pfkB ATP-dependent 6-phosphofructokinase isozyme 2 in Escherichia coli [P06999]

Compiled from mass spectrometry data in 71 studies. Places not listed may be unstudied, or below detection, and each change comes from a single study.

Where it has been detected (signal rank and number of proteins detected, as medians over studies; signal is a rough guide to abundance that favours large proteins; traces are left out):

* cultured cells (Escherichia coli with Eggerthella lenta); no. 190 of 1300 (1 study)
* cultured cells (Escherichia coli with Escherichia phage hildybeyeler); no. 390 of 2400 (1 study)
* cultured cells (Escherichia coli with Piromyces finnis); no. 350 of 1600 (1 study)
* adhered cells; no. 320 of 1000 (1 study)
* cultured cells; no. 570 of 1700 (62 studies, middle half 360 to 720)
* biofilm; no. 830 of 2100 (2 studies, 370 to 1300)
* cultured cells (Escherichia coli with Escherichia virus T7); no. 1200 of 2700 (1 study)

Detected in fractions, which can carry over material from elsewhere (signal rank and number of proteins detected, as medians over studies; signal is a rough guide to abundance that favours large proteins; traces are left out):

* cultured cells, soluble fraction; no. 320 of 2100 (1 study)
* cultured cells, insoluble fraction; no. 600 of 2100 (1 study)

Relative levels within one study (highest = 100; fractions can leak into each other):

* fractions of cultured cells: Tris-soluble fraction 100

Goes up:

* Escherichia coli K-12 MG1655 cells; L31 deletion vs wild type: 2.1× (n=3)
* Escherichia coli K-12 cells; editing-deficient IleRS vs wild-type IleRS, both with clpB deletion and norvaline added: 1.7× (n=4)
* Escherichia coli K-12 cells; norvaline added vs no addition, editing-deficient IleRS with clpB deletion: 1.8× (n=4)
* Escherichia coli K-12 cells; norvaline added vs no addition, editing-deficient IleRS: 1.5× (n=4)
* Escherichia coli BLR(DE3) cells grown in Luria Bertani broth; stationary phase (22 h) vs exponential phase (3 h): 1.8× (n=5)
* Escherichia coli BW25113 cells grown in Mueller Hinton broth, exponential phase; tolC ybjP double deletion vs wild type, exponential phase: 2.1× (n=3)
* Escherichia coli BW25113 cells grown in Mueller Hinton broth, stationary phase; tolC ybjP double deletion vs wild type, stationary phase: 2× (n=3)

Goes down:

* Escherichia coli K-12 cells growing in LB; 90 min outgrowth vs stationary phase (0 min): 1.8× (n=2)
* Escherichia coli K-12 MG1655 cells grown in Gutnick minimal medium and nitrogen-starved for 24 h; sdsR deletion vs wild type: 1.5× (n=3)
* Escherichia coli K-12 MG1655 cells grown in Gutnick minimal medium and nitrogen-starved for 24 h; hfq deletion vs wild type: 1.6× (n=3)
* Escherichia coli ATCC 25922 grown to early stationary phase in Mueller-Hinton broth; nitroxoline-resistant mutant M10 vs wild type: 2.3× (n=4)
* Escherichia coli K-12 MG1655 cultures; lon E240K suppressor vs rnpA49 parent, both at 30 C: 1.4× (n=2)
* Escherichia coli K-12 MG1655 cultures; 5x rnpA49 amplification vs rnpA49 parent, both at 40 C: 1.4× (n=2)
* Escherichia coli ATCC 25922 cells grown in LB to early stationary phase; corramycin (0.125x MIC) vs DMSO: 1.5× (n=4)
* Escherichia coli BW25113 cells grown in M9 minimal medium; glucose plus casamino acids vs glucose only, argR deletion: 1.6× (n=3)
* Escherichia coli cells grown in M9 minimal medium; glucose plus casamino acids vs glucose only, strain LY177: 1.8× (n=3)

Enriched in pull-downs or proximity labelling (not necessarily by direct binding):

* probe-labelled proteins enriched from live Escherichia coli K12 ΔpdxJ cells; PL4 probe enrichment vs DMSO: 2.1× (n=3)
* probe-labelled proteins enriched from live Escherichia coli K12 ΔpdxJ cells; PL5 probe enrichment vs DMSO: 2.8× (n=3)
* probe-labelled proteins enriched from live Escherichia coli K12 ΔpdxJ cells; PL7 probe enrichment vs DMSO: 5.9× (n=3)
* probe-labelled proteins enriched from live Escherichia coli K12 ΔpdxJ cells; PL8 probe enrichment vs DMSO: 7.2× (n=3)

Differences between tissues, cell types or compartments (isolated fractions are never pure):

* Escherichia coli K-12 MG1655 cells grown in LB to early stationary phase; Tris/Triton X-100-soluble fraction vs Tris-soluble fraction: quantified only in Tris-soluble (n=3)
* Escherichia coli cultured cells; outer membrane vesicles vs parent whole bacteria: 3.4× lower (n=3)